## Oxysterol-binding protein homolog 6 (OSH6) in Saccharomyces cerevisiae [Q02201]

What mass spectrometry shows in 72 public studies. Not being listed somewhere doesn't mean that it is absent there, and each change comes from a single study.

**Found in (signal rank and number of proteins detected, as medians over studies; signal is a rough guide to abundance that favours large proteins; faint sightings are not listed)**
• cultured cells [no. 1200 of 3400 (63 studies, middle half 1000 to 1600)]
• colonies [no. 1300 of 2500 (1 study)]

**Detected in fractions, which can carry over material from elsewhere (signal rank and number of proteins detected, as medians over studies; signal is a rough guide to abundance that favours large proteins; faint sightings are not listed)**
• cultured cells, ER membranes, Rtn1 immunoisolation [no. 120 of 1600 (1 study)]
• cultured cells, crude membranes [no. 610 of 3500 (1 study)]
• cultured cells, vacuoles [no. 550 of 2100 (1 study)]
• cultured cells, chromatin [no. 870 of 4300 (2 studies, 480 to 1300)]
• cultured cells, mitochondria [no. 740 of 3000 (3 studies, 700 to 1200)]
• cultured cells, nucleus [no. 930 of 3400 (1 study)]
• cultured cells, 6,000 g pellet [no. 1200 of 4000 (1 study)]

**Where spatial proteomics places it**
• endoplasmic reticulum [yeast cells]

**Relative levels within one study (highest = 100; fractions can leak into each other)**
• fractions of cultured cells: ER membranes, Rtn1 immunoisolation 100, crude membranes 14, carbonate-washed membranes 9, whole 6
• fractions of cultured cells: 100 kDa filter retentate 100, 30 kDa filter retentate 10
• fractions of cultured cells: 3,000 g pellet 100, 1,000 g pellet 100, 6,000 g pellet 95, 12,000 g pellet 52, down to cytosol 2

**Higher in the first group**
• tunicamycin (4 h) vs untreated, in wild-type Saccharomyces cerevisiae cells grown in SCD medium: 2.2× (n=4)
• rpn4 deletion vs wild type, both untreated, in wild-type Saccharomyces cerevisiae cells grown in SCD medium: 1.6× (n=4)
• 42 °C for 30 min then recovery at 25 °C vs 25 °C, in soluble fraction of Saccharomyces cerevisiae cultures: 1.6× (n=3)
• nitrogen limitation (C/N 30) vs carbon limitation, in Saccharomyces cerevisiae chemostat cultures at dilution rate 0.2 per hour: 2× (n=2)
• nitrogen limitation (C/N 50) vs carbon limitation, in Saccharomyces cerevisiae chemostat cultures at dilution rate 0.2 per hour: 3.4× (n=2)
• nitrogen limitation (C/N 115) vs carbon limitation, in Saccharomyces cerevisiae chemostat cultures at dilution rate 0.2 per hour: 3.7× (n=2)
• 8 mM DTT (2 h) vs untreated, in whole-cell homogenate of Saccharomyces cerevisiae (strain SSY122) cells grown in SCD medium: 1.5× (n=3)
• 2 ug/ml tunicamycin (3 h) vs untreated, in whole-cell homogenate of Saccharomyces cerevisiae (strain SSY122) cells grown in SCD medium: 2× (n=3)

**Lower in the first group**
• 46 °C for 30 min vs 25 °C, in soluble fraction of Saccharomyces cerevisiae cultures: 2.8× (n=3)
• Zeocin vs untreated, in wild-type cells, in chromatin fraction of alpha-factor G1-arrested Saccharomyces cerevisiae cells: 1.3× (n=3)
• 2 h recovery vs YPE growth, wild type, in Saccharomyces cerevisiae cells: 1.5× (n=3)